Kdf1 – Keratinocyte differentiation factor 1 in Mus musculus

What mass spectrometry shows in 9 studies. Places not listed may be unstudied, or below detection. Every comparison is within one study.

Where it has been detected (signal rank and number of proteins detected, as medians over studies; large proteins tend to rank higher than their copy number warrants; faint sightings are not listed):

  colon epithelial cells — rank 3800 of 6800 (1 study)
  pancreas — rank 4800 of 7900 (1 study)
  colon epithelium (Mus musculus with Citrobacter rodentium) — rank 4300 of 6300 (1 study)
  pancreatic islets — rank 5000 of 8500 (2 studies, 4500 to 5500)
  MIN6 cells — rank 5000 of 8300 (1 study)

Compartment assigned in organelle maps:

  plasma membrane — E14TG2a cells

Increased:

  intestinal epithelial cells isolated from the colon of mice; wild-type Citrobacter rodentium infection vs uninfected: 1.4-fold (n=2)

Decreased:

  primary hepatocytes isolated from liver of adult male C57BL/6NTac mice and 2D-cultured vs liver of adult male C57BL/6NTac mice; 24 h 2D culture of primary hepatocytes vs whole liver: quantified only in Liver (n=8)

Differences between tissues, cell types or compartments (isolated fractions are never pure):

  extracellular vesicles from mouse 4T1 breast cancer cells; MoVes vs small EVs: 5.2-fold lower (n=3)